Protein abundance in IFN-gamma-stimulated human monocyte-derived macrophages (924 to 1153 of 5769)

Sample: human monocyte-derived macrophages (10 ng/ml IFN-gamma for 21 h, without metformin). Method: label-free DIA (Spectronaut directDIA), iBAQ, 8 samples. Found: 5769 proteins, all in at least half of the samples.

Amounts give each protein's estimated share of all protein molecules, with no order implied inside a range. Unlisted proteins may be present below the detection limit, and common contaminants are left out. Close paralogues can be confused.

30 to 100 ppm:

| Gene | Protein |
| --- | --- |
| ABHD12 | Lysophosphatidylserine lipase ABHD12 |
| ABI1 | Abl interactor 1 |
| ABI3 | ABI gene family member 3 |
| ACOD1 | Cis-aconitate decarboxylase |
| ACOT13 | Acyl-coenzyme A thioesterase 13 |
| ACSL3 | Fatty acid CoA ligase Acsl3 |
| ACSL4 | Long-chain-fatty-acid--CoA ligase 4 |
| ACTR1B | Beta-centractin |
| ADGRE5 | Adhesion G protein-coupled receptor E5 |
| ADH5 | Alcohol dehydrogenase class-3 |
| ADIRF | Adipogenesis regulatory factor |
| ADSS2 | Adenylosuccinate synthetase isozyme 2 |
| AIFM1 | Apoptosis-inducing factor 1, mitochondrial |
| AKR7A2 | Aflatoxin B1 aldehyde reductase member 2 |
| ALDOC | Fructose-bisphosphate aldolase C |
| AP1M1 | AP-1 complex subunit mu-1 |
| APOBR | Apolipoprotein B receptor |
| ARHGAP1 | Rho GTPase-activating protein 1 |
| ARSA | Arylsulfatase A |
| ATL3 | Atlastin-3 |
| ATP6V1C1 | V-type proton ATPase subunit C 1 |
| BACC1 | BPTF-associated chromatin complex component 1 |
| BET1 | BET1 homolog |
| BRK1 | Protein BRICK1 |
| BUB3 | Mitotic checkpoint protein BUB3 |
| C1QBP | Complement component 1 Q subcomponent-binding protein, mitochondrial |
| CALHM6 | Calcium homeostasis modulator protein 6 |
| CBFB | Core-binding factor subunit beta |
| CCL15 | C-C motif chemokine 15 |
| CD274 | Programmed cell death 1 ligand 1 |
| CD48 | CD48 antigen |
| CD81 | CD81 antigen |
| CD84 | SLAM family member 5 |
| CDA | Cytidine deaminase |
| CEBPB | CCAAT/enhancer-binding protein beta |
| CELF2 | CUGBP Elav-like family member 2 |
| CHCHD2 | Coiled-coil-helix-coiled-coil-helix domain-containing protein 2 |
| CHCHD3 | MICOS complex subunit MIC19 |
| CHMP5 | Charged multivesicular body protein 5 |
| CIRBP | Cold-inducible RNA-binding protein |
| CLEC5A | C-type lectin domain family 5 member A |
| CNP | 2',3'-cyclic-nucleotide 3'-phosphodiesterase |
| CNPY3 | Protein canopy homolog 3 |
| COPG1 | Coatomer subunit gamma-1 |
| COX17 | Cytochrome c oxidase copper chaperone |
| CRKL | Crk-like protein |
| CRYL1 | Lambda-crystallin homolog |
| CST3 | Cystatin-C |
| CYB5R1 | NADH-cytochrome b5 reductase 1 |
| CYBA | Cytochrome b-245 light chain |
| DDX1 | ATP-dependent RNA helicase DDX1 |
| DDX17 | Probable ATP-dependent RNA helicase DDX17 |
| DHX9 | ATP-dependent RNA helicase A |
| EFTUD2 | 116 kDa U5 small nuclear ribonucleoprotein component |
| EHD3 | EH domain-containing protein 3 |
| EIF2AK2 | Interferon-induced, double-stranded RNA-activated protein kinase |
| EIF3A | Eukaryotic translation initiation factor 3 subunit A |
| EIF3B | Eukaryotic translation initiation factor 3 subunit B |
| EIF3E | Eukaryotic translation initiation factor 3 subunit E |
| EIF3L | Eukaryotic translation initiation factor 3 subunit L |
| EIF4A3 | Eukaryotic initiation factor 4A-III |
| ELOC | Elongin-C |
| EMD | Emerin |
| EPHX1 | Epoxide hydrolase 1 |
| ERLIN2 | Erlin-2 |
| ESYT1 | Extended synaptotagmin-1 |
| FBL | rRNA 2'-O-methyltransferase fibrillarin |
| FCGR2C | Low affinity immunoglobulin gamma Fc region receptor II-c |
| FDPS | Farnesyl pyrophosphate synthase |
| FKBP4 | Peptidyl-prolyl cis-trans isomerase FKBP4 |
| FOLR2 | Folate receptor beta |
| GARS1 | Glycine--tRNA ligase |
| GCA | Grancalcin |
| GIMAP1 | GTPase IMAP family member 1 |
| GLRX3 | Glutaredoxin-3 |
| GNB4 | Guanine nucleotide-binding protein subunit beta-4 |
| GNG2 | Guanine nucleotide-binding protein G(I)/G(S)/G(O) subunit gamma-2 |
| GNG5 | Guanine nucleotide-binding protein G(I)/G(S)/G(O) subunit gamma-5 |
| GOT2 | Aspartate aminotransferase, mitochondrial |
| GPSM3 | G-protein-signaling modulator 3 |
| GPX4 | Phospholipid hydroperoxide glutathione peroxidase GPX4 |
| GSS | Glutathione synthetase |
| HLA-DQB1 | HLA class II histocompatibility antigen, DQ beta 1 chain |
| HMGCL | Hydroxymethylglutaryl-CoA lyase, mitochondrial |
| HMGN2 | Non-histone chromosomal protein HMG-17 |
| HMOX1 | Heme oxygenase 1 |
| HNRNPA0 | Heterogeneous nuclear ribonucleoprotein A0 |
| HNRNPR | Heterogeneous nuclear ribonucleoprotein R |
| HPCAL1 | Hippocalcin-like protein 1 |
| HSPH1 | Heat shock protein 105 kDa |
| IFI16 | Gamma-interferon-inducible protein 16 |
| IFI35 | Interferon-induced 35 kDa protein |
| IGF2R | Cation-independent mannose-6-phosphate receptor |
| IL1RN | Interleukin-1 receptor antagonist protein |
| IMMT | MICOS complex subunit MIC60 |
| IMPA1 | Inositol monophosphatase 1 |
| ITGAM | Integrin alpha-M |
| ITGB1 | Integrin beta-1 |
| KGD4 | Alpha-ketoglutarate dehydrogenase component 4 |
| LILRB1 | Leukocyte immunoglobulin-like receptor subfamily B member 1 |
| LILRB4 | Leukocyte immunoglobulin-like receptor subfamily B member 4 |
| LMAN1 | Protein ERGIC-53 |
| LRRFIP1 | Leucine-rich repeat flightless-interacting protein 1 |
| LSM8 | U6 snRNA-associated Sm-like protein LSm8 |
| LYPLA1 | Acyl-protein thioesterase 1 |
| MAP4 | Microtubule-associated protein 4 |
| MAT2B | Methionine adenosyltransferase 2 subunit beta |
| MATR3 | Matrin-3 |
| MBNL1 | Muscleblind-like protein 1 |
| ME1 | NADP-dependent malic enzyme |
| MMP14 | Matrix metalloproteinase-14 |
| MMP9 | Matrix metalloproteinase-9 |
| MPDU1 | Mannose-P-dolichol utilization defect 1 protein |
| MTDH | Protein LYRIC |
| MTHFD1 | C-1-tetrahydrofolate synthase, cytoplasmic |
| NADK | NAD kinase |
| NDRG1 | Protein NDRG1 |
| NDUFA13 | NADH dehydrogenase [ubiquinone] 1 alpha subcomplex subunit 13 |
| NDUFA5 | NADH dehydrogenase [ubiquinone] 1 alpha subcomplex subunit 5 |
| NDUFS1 | NADH-ubiquinone oxidoreductase 75 kDa subunit, mitochondrial |
| NDUFS2 | NADH dehydrogenase [ubiquinone] iron-sulfur protein 2, mitochondrial |
| NENF | Neudesin |
| NFKB2 | Nuclear factor NF-kappa-B p100 subunit |
| NIT2 | Omega-amidase NIT2 |
| NMI | N-myc-interactor |
| NPEPPS | Puromycin-sensitive aminopeptidase |
| NSFL1C | NSFL1 cofactor p47 |
| OAS2 | 2'-5'-oligoadenylate synthase 2 |
| OCIAD1 | OCIA domain-containing protein 1 |
| OGDH | 2-oxoglutarate dehydrogenase complex component E1 |
| PABPN1 | Polyadenylate-binding protein 2 |
| PAICS | Bifunctional phosphoribosylaminoimidazole carboxylase/phosphoribosylaminoimidazole succinocarboxamide synthetase |
| PBDC1 | Protein PBDC1 |
| PCBD1 | Pterin-4-alpha-carbinolamine dehydratase |
| PCNA | Proliferating cell nuclear antigen |
| PDCD10 | Programmed cell death protein 10 |
| PFDN2 | Prefoldin subunit 2 |
| PFDN6 | Prefoldin subunit 6 |
| PGM2 | Phosphopentomutase |
| PGRMC1 | Membrane-associated progesterone receptor component 1 |
| PLBD2 | Putative phospholipase B-like 2 |
| PLOD3 | Multifunctional procollagen lysine hydroxylase and glycosyltransferase LH3 |
| PLPBP | Pyridoxal phosphate homeostasis protein |
| PLSCR1 | Phospholipid scramblase 1 |
| POR | NADPH--cytochrome P450 reductase |
| PPA2 | Inorganic pyrophosphatase 2, mitochondrial |
| PPP1CB | Serine/threonine-protein phosphatase PP1-beta catalytic subunit |
| PPT1 | Palmitoyl-protein thioesterase 1 |
| PRKACA | cAMP-dependent protein kinase catalytic subunit alpha |
| PRMT1 | Protein arginine N-methyltransferase 1 |
| PRPF19 | Pre-mRNA-processing factor 19 |
| PRPS2 | Ribose-phosphate pyrophosphokinase 2 |
| PSMB6 | Proteasome subunit beta type-6 |
| PSMD1 | 26S proteasome non-ATPase regulatory subunit 1 |
| PSMD12 | 26S proteasome non-ATPase regulatory subunit 12 |
| PSMD13 | 26S proteasome non-ATPase regulatory subunit 13 |
| PSMD14 | 26S proteasome non-ATPase regulatory subunit 14 |
| PSMD2 | 26S proteasome non-ATPase regulatory subunit 2 |
| PSME3 | Proteasome activator complex subunit 3 |
| QARS1 | Glutamine--tRNA ligase |
| QDPR | Dihydropteridine reductase |
| RAB32 | Ras-related protein Rab-32 |
| RBBP4 | Histone-binding protein RBBP4 |
| RBM8A | RNA-binding protein 8A |
| RBX1 | E3 ubiquitin-protein ligase RBX1 |
| RDH11 | Retinol dehydrogenase 11 |
| RELA | Transcription factor p65 |
| RENBP | N-acylglucosamine 2-epimerase |
| RER1 | Protein RER1 |
| RGS10 | Regulator of G-protein signaling 10 |
| RNPS1 | RNA-binding protein with serine-rich domain 1 |
| RRBP1 | Ribosome-binding protein 1 |
| RUVBL1 | RuvB-like 1 |
| RUVBL2 | RuvB-like 2 |
| SAMSN1 | SAM domain-containing protein SAMSN-1 |
| SASH3 | SAM and SH3 domain-containing protein 3 |
| SCPEP1 | Retinoid-inducible serine carboxypeptidase |
| SDF2L1 | Stromal cell-derived factor 2-like protein 1 |
| SDHB | Succinate dehydrogenase [ubiquinone] iron-sulfur subunit, mitochondrial |
| SERBP1 | SERPINE1 mRNA-binding protein 1 |
| SERPINH1 | Serpin H1 |
| SF3B2 | Splicing factor 3B subunit 2 |
| SF3B6 | Splicing factor 3B subunit 6 |
| SH3BP1 | SH3 domain-binding protein 1 |
| SH3GL1 | Endophilin-A2 |
| SHTN1 | Shootin-1 |
| SLC35A4 | SLC35A4 upstream open reading frame protein |
| SNRPA | U1 small nuclear ribonucleoprotein A |
| SNRPC | U1 small nuclear ribonucleoprotein C |
| SNU13 | NHP2-like protein 1 |
| SNX1 | Sorting nexin-1 |
| SNX12 | Sorting nexin-12 |
| SQSTM1 | Sequestosome-1 |
| SRC | Proto-oncogene tyrosine-protein kinase Src |
| SRPRB | Signal recognition particle receptor subunit beta |
| SRSF10 | Serine/arginine-rich splicing factor 10 |
| STK4 | Serine/threonine-protein kinase 4 |
| STT3A | Dolichyl-diphosphooligosaccharide--protein glycosyltransferase subunit STT3A |
| STX11 | Syntaxin-11 |
| SUMF2 | Inactive C-alpha-formylglycine-generating enzyme 2 |
| SURF4 | Surfeit locus protein 4 |
| TARDBP | TAR DNA-binding protein 43 |
| THEMIS2 | Protein THEMIS2 |
| TM9SF3 | Transmembrane 9 superfamily member 3 |
| TMCO1 | Calcium load-activated calcium channel |
| TMED2 | Transmembrane emp24 domain-containing protein 2 |
| TMED7 | Transmembrane emp24 domain-containing protein 7 |
| TMEM205 | Transmembrane protein 205 |
| TMEM43 | Transmembrane protein 43 |
| TNS3 | Tensin-3 |
| TOLLIP | Toll-interacting protein |
| TOR1AIP1 | Torsin-1A-interacting protein 1 |
| TRAF1 | TNF receptor-associated factor 1 |
| TRIM25 | E3 ubiquitin/ISG15 ligase TRIM25 |
| TUBA3E | Tubulin alpha-3E chain |
| TXNRD1 | Thioredoxin reductase 1, cytoplasmic |
| U2AF2 | Splicing factor U2AF 65 kDa subunit |
| UBE2D3 | Ubiquitin-conjugating enzyme E2 D3 |
| UBE2I | SUMO-conjugating enzyme UBC9 |
| UBQLN1 | Ubiquilin-1 |
| UCHL3 | Ubiquitin carboxyl-terminal hydrolase isozyme L3 |
| UGGT1 | UDP-glucose:glycoprotein glucosyltransferase 1 |
| UQCRQ | Cytochrome b-c1 complex subunit 8 |
| USO1 | General vesicular transport factor p115 |
| USP14 | Ubiquitin carboxyl-terminal hydrolase 14 |
| VAMP5 | Vesicle-associated membrane protein 5 |
| VTA1 | Vacuolar protein sorting-associated protein VTA1 homolog |
| WAS | Actin nucleation-promoting factor WAS |
| YARS1 | Tyrosine--tRNA ligase, cytoplasmic |
| ZC3HAV1 | Zinc finger CCCH-type antiviral protein 1 |